== LOC100796475 – Glutamate decarboxylase in Glycine max [I1L3Z2] ==

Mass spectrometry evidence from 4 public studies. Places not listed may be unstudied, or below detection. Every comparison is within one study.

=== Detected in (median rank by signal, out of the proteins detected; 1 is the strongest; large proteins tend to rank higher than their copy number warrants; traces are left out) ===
  seed | no. 1100 of 3500 (1 study)
  alternative protein food | no. 1700 of 4300 (1 study)
  radicle | no. 1600 of 3100 (1 study)
  root | no. 3600 of 5500 (1 study)